Title: Arabidopsis thaliana Probable phosphoribosylformylglycinamidine synthase, chloroplastic/mitochondrial (At1g74260) [Q9M8D3]

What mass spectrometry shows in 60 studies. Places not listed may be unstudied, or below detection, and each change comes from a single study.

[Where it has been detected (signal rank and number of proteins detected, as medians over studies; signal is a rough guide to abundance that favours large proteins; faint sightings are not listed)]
- cell suspension culture | #360 of 4800 (1 study)
- leaf epidermis | #390 of 3700 (1 study)
- leaf epidermis (Arabidopsis thaliana with Fusarium graminearum) | #540 of 3600 (1 study)
- seedling | #890 of 4200 (18 studies, middle half 740 to 1300)
- shoot | #940 of 4400 (5 studies, 610 to 1200)
- root | #1100 of 5700 (6 studies, 830 to 1600)
- cultured cells | #1000 of 3500 (3 studies, 120 to 1300)
- rosette | #960 of 3100 (4 studies, 440 to 1800)
- leaf | #900 of 2700 (12 studies, middle half 700 to 1200)
- mature pollen | #1100 of 3700 (1 study)
- whole plant | #1300 of 4600 (5 studies, 400 to 5300)
- seed | #1900 of 4600 (2 studies, 920 to 2900)
- embryo | #1200 of 1900 (1 study)
- seedling (Arabidopsis thaliana with Actinacidiphila cocklensis) | #1500 of 2400 (1 study)
- seedling (Arabidopsis thaliana with Actinacidiphila bryophytorum) | #1600 of 2400 (1 study)

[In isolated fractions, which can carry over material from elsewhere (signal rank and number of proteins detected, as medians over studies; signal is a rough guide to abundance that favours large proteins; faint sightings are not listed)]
- cotyledon, soluble fraction | #190 of 1800 (1 study)
- leaf, chloroplasts | #180 of 1400 (1 study)
- cell suspension culture, soluble fraction | #410 of 6000 (1 study)
- hypocotyl, cytosol | #360 of 2900 (1 study)
- leaf, ammonium sulfate fraction | #240 of 1300 (1 study)
- leaf, apoplastic fluid | #260 of 1300 (1 study)
- leaf apoplast, apoplastic fluid (Arabidopsis thaliana with Albugo laibachii) | #470 of 2000 (1 study)
- seed, polysomes | #980 of 5300 (1 study)
- seed, monosomes | #1600 of 5900 (1 study)

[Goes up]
- simultaneous copper and iron deficiency vs control [rosette leaves of hydroponically grown Arabidopsis thaliana Col-0 plants]: 1.9x (n=4)
- imbibed (48 h) vs after-ripened seeds, monosomal fraction [seeds of Arabidopsis thaliana accession Col-0]: 3x (n=3)
- 24 h white light vs 0 h (etiolated) [whole seedlings of Arabidopsis thaliana Col-0 grown 3 days in the dark]: 1.6x (n=3)
- 48 h white light vs 0 h (etiolated) [whole seedlings of Arabidopsis thaliana Col-0 grown 3 days in the dark]: 2x (n=3)
- 72 h white light vs 0 h (etiolated) [whole seedlings of Arabidopsis thaliana Col-0 grown 3 days in the dark]: 2.4x (n=3)
- 96 h white light vs 0 h (etiolated) [whole seedlings of Arabidopsis thaliana Col-0 grown 3 days in the dark]: 2.3x (n=3)

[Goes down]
- Cvi-0 vs Col-0, imbibed seeds, monosomal fraction [seeds of Arabidopsis thaliana accession Cvi-0 vs seeds of Arabidopsis thaliana accession Col-0]: 4.3x (n=3)
- Cvi-0 vs Col-0, imbibed seeds, polysomal fraction [seeds of Arabidopsis thaliana accession Cvi-0 vs seeds of Arabidopsis thaliana accession Col-0]: 3.6x (n=3)
- bpg2-2 mutant vs wild type [3-day-old Arabidopsis thaliana seedlings]: 1.6x (n=3)
- bpg2 mutant with heterozygous uS10c deletion vs wild type [3-day-old Arabidopsis thaliana seedlings]: 2.1x (n=3)
- var1-1 mutant vs wild type, under cold stress at 12 °C [whole Arabidopsis thaliana plants]: 1.7x (n=3)
- nitrogen starvation vs control with nitrogen, in atg7 knockout [Arabidopsis thaliana plants]: 1.7x (n=4)
- nitrogen starvation vs control with nitrogen, in atg8 nine-gene mutant [Arabidopsis thaliana plants]: 1.6x (n=4)

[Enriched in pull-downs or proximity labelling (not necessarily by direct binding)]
- Turbo-FMT pull-down vs Turbo-YFP pull-down [streptavidin pull-downs of biotinylated proteins from Arabidopsis thaliana seedlings]: 8.6x (n=3)